# Protein content of G1-phase human K562 cells isolated by centrifugal elutriation [1-254 of 5080]

K562 is a human chronic myeloid leukaemia cell line that grows in suspension. Here cells were separated by size using centrifugal elutriation, which yields fractions enriched in G1, S or G2 phase without drugs that arrest the cycle. This sample is the G1-enriched fraction, kept at 37 °C as the unheated reference in a thermal proteome profiling (cellular thermal shift) experiment.

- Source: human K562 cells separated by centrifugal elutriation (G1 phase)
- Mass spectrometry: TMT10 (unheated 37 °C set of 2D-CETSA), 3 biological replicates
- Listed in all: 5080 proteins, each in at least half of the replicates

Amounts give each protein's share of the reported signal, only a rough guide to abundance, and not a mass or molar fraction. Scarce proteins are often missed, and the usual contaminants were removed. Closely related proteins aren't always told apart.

1. HSP90AB1 – Heat shock protein HSP 90-beta	0.84%
2. ACTB – Actin, cytoplasmic 1	0.61%
3. HSPA8 – Heat shock cognate 71 kDa protein	0.58%
4. EEF1A1 – Elongation factor 1-alpha 1	0.47%
5. FASN – Fatty acid synthase	0.43%
6. ENO1 – Alpha-enolase	0.43%
7. PRKDC – DNA-dependent protein kinase catalytic subunit	0.42%
8. HSPD1 – 60 kDa heat shock protein, mitochondrial	0.39%
9. MYH9 – Myosin-9	0.36%
10. EEF2 – Elongation factor 2	0.34%
11. CCT8 – T-complex protein 1 subunit theta	0.34%
12. TUBB4B – Tubulin beta-4B chain	0.34%
13. ACTN4 – Alpha-actinin-4	0.33%
14. TUBA1C – Tubulin alpha-1C chain	0.32%
15. LRPPRC – Leucine-rich PPR motif-containing protein, mitochondrial	0.32%
16. ALDOA – Fructose-bisphosphate aldolase A	0.28%
17. GAPDH – Glyceraldehyde-3-phosphate dehydrogenase	0.28%
18. HSP90AA1 – Heat shock protein HSP 90-alpha	0.28%
19. CCT3 – T-complex protein 1 subunit gamma	0.27%
20. STIP1 – Stress-induced-phosphoprotein 1	0.26%
21. HSPA4 – Heat shock 70 kDa protein 4	0.26%
22. PGK1 – Phosphoglycerate kinase 1	0.25%
23. CCT5 – T-complex protein 1 subunit epsilon	0.25%
24. HSPA9 – Stress-70 protein, mitochondrial	0.25%
25. TPR – Nucleoprotein TPR	0.25%
26. DYNC1H1 – Cytoplasmic dynein 1 heavy chain 1	0.25%
27. CLTC – Clathrin heavy chain 1	0.24%
28. MDH2 – Malate dehydrogenase, mitochondrial	0.24%
29. NASP – Nuclear autoantigenic sperm protein	0.24%
30. CCT2 – T-complex protein 1 subunit beta	0.23%
31. MSN – Moesin	0.23%
32. PPIA – Peptidyl-prolyl cis-trans isomerase A	0.23%
33. LCP1 – Plastin-2	0.22%
34. VCL – Vinculin	0.22%
35. HSP90B1 – Endoplasmin	0.22%
36. PKM – Pyruvate kinase PKM	0.22%
37. YWHAE – 14-3-3 protein epsilon	0.22%
38. TCP1 – T-complex protein 1 subunit alpha	0.22%
39. TLN1 – Talin-1	0.22%
40. AHNAK – Neuroblast differentiation-associated protein AHNAK	0.21%
41. CCT4 – T-complex protein 1 subunit delta	0.19%
42. EIF4A1 – Eukaryotic initiation factor 4A-I	0.19%
43. CCT7 – T-complex protein 1 subunit eta	0.19%
44. EPRS1 – Bifunctional glutamate/proline--tRNA ligase	0.19%
45. NME2 – Nucleoside diphosphate kinase B	0.19%
46. TPI1 – Triosephosphate isomerase	0.18%
47. GSTP1 – Glutathione S-transferase P	0.18%
48. P4HB – Protein disulfide-isomerase	0.18%
49. NCL – Nucleolin	0.18%
50. RPS27A – Ubiquitin-ribosomal protein eS31 fusion protein	0.18%
51. HSPA5 – Endoplasmic reticulum chaperone BiP	0.18%
52. VIM – Vimentin	0.18%
53. FLNA – Filamin-A	0.17%
54. NUDC – Nuclear migration protein nudC	0.17%
55. FSCN1 – Fascin	0.17%
56. LDHB – L-lactate dehydrogenase B chain	0.17%
57. HSPA1B – Heat shock 70 kDa protein 1B	0.17%
58. TRIM28 – Transcription intermediary factor 1-beta	0.17%
59. MAP4 – Microtubule-associated protein 4	0.17%
60. MACF1 – Microtubule-actin cross-linking factor 1, isoforms 1/2/3/4/5	0.17%
61. IQGAP1 – Ras GTPase-activating-like protein IQGAP1	0.16%
62. PDIA4 – Protein disulfide-isomerase A4	0.16%
63. ATIC – Bifunctional purine biosynthesis protein ATIC	0.16%
64. CCT6A – T-complex protein 1 subunit zeta	0.16%
65. HNRNPK – Heterogeneous nuclear ribonucleoprotein K	0.16%
66. YARS1 – Tyrosine--tRNA ligase, cytoplasmic	0.16%
67. LDHA – L-lactate dehydrogenase A chain	0.16%
68. TRAP1 – Heat shock protein 75 kDa, mitochondrial	0.16%
69. RANBP2 – E3 SUMO-protein ligase RanBP2	0.16%
70. GDI2 – Rab GDP dissociation inhibitor beta	0.15%
71. VCP – Transitional endoplasmic reticulum ATPase	0.15%
72. PSMD2 – 26S proteasome non-ATPase regulatory subunit 2	0.15%
73. HNRNPU – Heterogeneous nuclear ribonucleoprotein U	0.15%
74. CFL1 – Cofilin-1	0.15%
75. AARS1 – Alanine--tRNA ligase, cytoplasmic	0.15%
76. EIF3A – Eukaryotic translation initiation factor 3 subunit A	0.15%
77. FLNB – Filamin-B	0.15%
78. STMN1 – Stathmin	0.14%
79. GART – Trifunctional purine biosynthetic protein adenosine-3	0.14%
80. PDIA3 – Protein disulfide-isomerase A3	0.14%
81. TALDO1 – Transaldolase	0.14%
82. GMPS – GMP synthase [glutamine-hydrolyzing]	0.14%
83. NAA15 – N-alpha-acetyltransferase 15, NatA auxiliary subunit	0.14%
84. ACLY – ATP-citrate synthase	0.14%
85. PRDX1 – Peroxiredoxin-1	0.14%
86. TARS1 – Threonine--tRNA ligase 1, cytoplasmic	0.14%
87. CKAP5 – Cytoskeleton-associated protein 5	0.14%
88. UBR4 – E3 ubiquitin-protein ligase UBR4	0.14%
89. MCM2 – DNA replication licensing factor MCM2	0.14%
90. MYH10 – Myosin-10	0.14%
91. TUFM – Elongation factor Tu, mitochondrial	0.14%
92. PA2G4 – Proliferation-associated protein 2G4	0.14%
93. FLNC – Filamin-C	0.14%
94. YWHAZ – 14-3-3 protein zeta/delta	0.14%
95. MTHFD1 – C-1-tetrahydrofolate synthase, cytoplasmic	0.13%
96. KPNB1 – Importin subunit beta-1	0.13%
97. TAGLN2 – Transgelin-2	0.13%
98. XRCC5 – X-ray repair cross-complementing protein 5	0.13%
99. PFN1 – Profilin-1	0.13%
100. PARP1 – Poly [ADP-ribose] polymerase 1	0.13%
101. IARS1 – Isoleucine--tRNA ligase, cytoplasmic	0.13%
102. PDCD6IP – Programmed cell death 6-interacting protein	0.13%
103. EIF4G1 – Eukaryotic translation initiation factor 4 gamma 1	0.13%
104. SMC4 – Structural maintenance of chromosomes protein 4	0.13%
105. KHSRP – Far upstream element-binding protein 2	0.13%
106. CACYBP – Calcyclin-binding protein	0.12%
107. AHCY – Adenosylhomocysteinase	0.12%
108. HSPE1 – 10 kDa heat shock protein, mitochondrial	0.12%
109. CAP1 – Adenylyl cyclase-associated protein 1	0.12%
110. NPEPPS – Puromycin-sensitive aminopeptidase	0.12%
111. HSPH1 – Heat shock protein 105 kDa	0.12%
112. DARS1 – Aspartate--tRNA ligase, cytoplasmic	0.12%
113. SSB – Lupus La protein	0.12%
114. PGD – 6-phosphogluconate dehydrogenase, decarboxylating	0.12%
115. FH – Fumarate hydratase, mitochondrial	0.12%
116. RAN – GTP-binding nuclear protein Ran	0.12%
117. HDGF – Hepatoma-derived growth factor	0.12%
118. EIF3B – Eukaryotic translation initiation factor 3 subunit B	0.12%
119. PAICS – Bifunctional phosphoribosylaminoimidazole carboxylase/phosphoribosylaminoimidazole succinocarboxamide synthetase	0.12%
120. HNRNPM – Heterogeneous nuclear ribonucleoprotein M	0.12%
121. PSMD1 – 26S proteasome non-ATPase regulatory subunit 1	0.12%
122. KIF5B – Kinesin-1 heavy chain	0.12%
123. PABPC1 – Polyadenylate-binding protein 1	0.12%
124. DDB1 – DNA damage-binding protein 1	0.12%
125. PCNA – Proliferating cell nuclear antigen	0.12%
126. CLIC1 – Chloride intracellular channel protein 1	0.12%
127. CALR – Calreticulin	0.12%
128. MCM6 – DNA replication licensing factor MCM6	0.12%
129. PCBP2 – Poly(rC)-binding protein 2	0.12%
130. SPTBN1 – Spectrin beta chain, non-erythrocytic 1	0.12%
131. PRDX6 – Peroxiredoxin-6	0.12%
132. GPI – Glucose-6-phosphate isomerase	0.11%
133. GANAB – Neutral alpha-glucosidase AB	0.11%
134. NUMA1 – Nuclear mitotic apparatus protein 1	0.11%
135. VARS1 – Valine--tRNA ligase	0.11%
136. SET – Protein SET	0.11%
137. XRCC6 – X-ray repair cross-complementing protein 6	0.11%
138. SNRNP200 – U5 small nuclear ribonucleoprotein 200 kDa helicase	0.11%
139. SYNCRIP – Heterogeneous nuclear ribonucleoprotein Q	0.11%
140. EEF1D – Elongation factor 1-delta	0.11%
141. IMPDH2 – Inosine-5'-monophosphate dehydrogenase 2	0.11%
142. MCM3 – DNA replication licensing factor MCM3	0.11%
143. SMC2 – Structural maintenance of chromosomes protein 2	0.11%
144. EEF1G – Elongation factor 1-gamma	0.11%
145. HADHA – Trifunctional enzyme subunit alpha, mitochondrial	0.11%
146. PSAP – Prosaposin	0.11%
147. RANBP1 – Ran-specific GTPase-activating protein	0.11%
148. YWHAG – 14-3-3 protein gamma	0.11%
149. GCN1 – Stalled ribosome sensor GCN1	0.11%
150. FKBP4 – Peptidyl-prolyl cis-trans isomerase FKBP4	0.11%
151. HYOU1 – Hypoxia up-regulated protein 1	0.11%
152. UBA1 – Ubiquitin-like modifier-activating enzyme 1	0.1%
153. NUP214 – Nuclear pore complex protein Nup214	0.1%
154. CAND1 – Cullin-associated NEDD8-dissociated protein 1	0.1%
155. EIF4B – Eukaryotic translation initiation factor 4B	0.1%
156. PRRC2C – Protein PRRC2C	0.1%
157. AK2 – Adenylate kinase 2, mitochondrial	0.1%
158. DHX9 – ATP-dependent RNA helicase A	0.1%
159. RRM1 – Ribonucleoside-diphosphate reductase large subunit	0.1%
160. KRT18 – Keratin, type I cytoskeletal 18	0.1%
161. GARS1 – Glycine--tRNA ligase	0.1%
162. COPA – Coatomer subunit alpha	0.1%
163. LONP1 – Lon protease homolog, mitochondrial	0.1%
164. ACACA – Acetyl-CoA carboxylase 1	0.099%
165. CHD4 – Chromodomain-helicase-DNA-binding protein 4	0.098%
166. RAD50 – DNA repair protein RAD50	0.098%
167. ETFA – Electron transfer flavoprotein subunit alpha, mitochondrial	0.097%
168. HNRNPA2B1 – Heterogeneous nuclear ribonucleoproteins A2/B1	0.097%
169. CAD – Multifunctional protein CAD	0.097%
170. MCM4 – DNA replication licensing factor MCM4	0.097%
171. GOT2 – Aspartate aminotransferase, mitochondrial	0.097%
172. KARS1 – Lysine--tRNA ligase	0.096%
173. TUBB – Tubulin beta chain	0.096%
174. IPO5 – Importin-5	0.095%
175. PPA1 – Inorganic pyrophosphatase	0.095%
176. EIF5A – Eukaryotic translation initiation factor 5A-1	0.095%
177. TKT – Transketolase	0.095%
178. DDX39B – Spliceosome RNA helicase DDX39B	0.094%
179. ANXA1 – Annexin A1	0.094%
180. ILF3 – Interleukin enhancer-binding factor 3	0.094%
181. GTF2I – General transcription factor II-I	0.092%
182. PSMD12 – 26S proteasome non-ATPase regulatory subunit 12	0.092%
183. PSMC2 – 26S proteasome regulatory subunit 7	0.092%
184. GSPT1 – Eukaryotic peptide chain release factor GTP-binding subunit ERF3A	0.092%
185. PPP2R1A – Serine/threonine-protein phosphatase 2A 65 kDa regulatory subunit A alpha isoform	0.091%
186. PSMD3 – 26S proteasome non-ATPase regulatory subunit 3	0.091%
187. PGAM1 – Phosphoglycerate mutase 1	0.091%
188. UBA2 – SUMO-activating enzyme subunit 2	0.09%
189. ABCE1 – ATP-binding cassette sub-family E member 1	0.09%
190. SF3B1 – Splicing factor 3B subunit 1	0.089%
191. PSMC1 – 26S proteasome regulatory subunit 4	0.088%
192. SMC1A – Structural maintenance of chromosomes protein 1A	0.088%
193. TCOF1 – Treacle protein	0.088%
194. SAE1 – SUMO-activating enzyme subunit 1	0.088%
195. ANK1 – Ankyrin-1	0.087%
196. UPF1 – Regulator of nonsense transcripts 1	0.087%
197. THUMPD1 – THUMP domain-containing protein 1	0.086%
198. PSMA6 – Proteasome subunit alpha type-6	0.086%
199. PARK7 – Parkinson disease protein 7	0.086%
200. OLA1 – Obg-like ATPase 1	0.086%
201. EZR – Ezrin	0.086%
202. MSH2 – DNA mismatch repair protein Msh2	0.086%
203. DIAPH1 – Protein diaphanous homolog 1	0.085%
204. HNRNPD – Heterogeneous nuclear ribonucleoprotein D0	0.085%
205. ST13 – Hsc70-interacting protein	0.084%
206. PSMC5 – 26S proteasome regulatory subunit 8	0.084%
207. MCM5 – DNA replication licensing factor MCM5	0.084%
208. RPS4X – Small ribosomal subunit protein eS4, X isoform	0.083%
209. RUVBL2 – RuvB-like 2	0.083%
210. TPM3 – Tropomyosin alpha-3 chain	0.083%
211. BZW2 – eIF5-mimic protein 1	0.083%
212. SMC3 – Structural maintenance of chromosomes protein 3	0.083%
213. EIF5B – Eukaryotic translation initiation factor 5B	0.082%
214. GLUD1 – Glutamate dehydrogenase 1, mitochondrial	0.082%
215. EEF1B2 – Elongation factor 1-beta	0.082%
216. EPB41L2 – Band 4.1-like protein 2	0.082%
217. EIF2S3 – Eukaryotic translation initiation factor 2 subunit 3	0.082%
218. PEBP1 – Phosphatidylethanolamine-binding protein 1	0.081%
219. ACSM3 – Acyl-coenzyme A synthetase ACSM3, mitochondrial	0.081%
220. MDN1 – Midasin	0.081%
221. TMPO – Lamina-associated polypeptide 2, isoform alpha	0.081%
222. LARS1 – Leucine--tRNA ligase, cytoplasmic	0.081%
223. MCM7 – DNA replication licensing factor MCM7	0.081%
224. SEPTIN9 – Septin-9	0.081%
225. EIF2S2 – Eukaryotic translation initiation factor 2 subunit 2	0.081%
226. CKB – Creatine kinase B-type	0.08%
227. DNMT1 – DNA (cytosine-5)-methyltransferase 1	0.08%
228. PLEC – Plectin	0.08%
229. CRKL – Crk-like protein	0.08%
230. HMGCS1 – Hydroxymethylglutaryl-CoA synthase, cytoplasmic	0.08%
231. RARS1 – Arginine--tRNA ligase, cytoplasmic	0.079%
232. MDH1 – Malate dehydrogenase, cytoplasmic	0.079%
233. DNAJC7 – DnaJ homolog subfamily C member 7	0.079%
234. TPP2 – Tripeptidyl-peptidase 2	0.079%
235. CDK1 – Cyclin-dependent kinase 1	0.079%
236. ANP32A – Acidic leucine-rich nuclear phosphoprotein 32 family member A	0.078%
237. CAPZB – F-actin-capping protein subunit beta	0.078%
238. FUBP1 – Far upstream element-binding protein 1	0.078%
239. PRKCSH – Glucosidase 2 subunit beta	0.078%
240. UBA6 – Ubiquitin-like modifier-activating enzyme 6	0.078%
241. MSH6 – DNA mismatch repair protein Msh6	0.078%
242. SERBP1 – SERPINE1 mRNA-binding protein 1	0.078%
243. RUVBL1 – RuvB-like 1	0.078%
244. MARS1 – Methionine--tRNA ligase, cytoplasmic	0.077%
245. PSMA3 – Proteasome subunit alpha type-3	0.077%
246. EIF2S1 – Eukaryotic translation initiation factor 2 subunit 1	0.077%
247. PHGDH – D-3-phosphoglycerate dehydrogenase	0.077%
248. PAK2 – Serine/threonine-protein kinase PAK 2	0.077%
249. PSMA1 – Proteasome subunit alpha type-1	0.077%
250. SHMT2 – Serine hydroxymethyltransferase, mitochondrial	0.077%
251. PDIA6 – Protein disulfide-isomerase A6	0.077%
252. PSMC3 – 26S proteasome regulatory subunit 6A	0.077%
253. HDLBP – Vigilin	0.076%
254. ACTC1 – Actin, alpha cardiac muscle 1	0.076%

The most abundant proteins are classic high-copy cytoplasmic housekeepers: HSP90 and HSC70 chaperones, the CCT chaperonin subunits, actin and tubulin, translation elongation factors, and glycolytic enzymes such as enolase, aldolase and GAPDH. The DNA-PK catalytic subunit PRKDC also ranks near the top. Values are each protein's share of the total protein signal, not absolute amounts.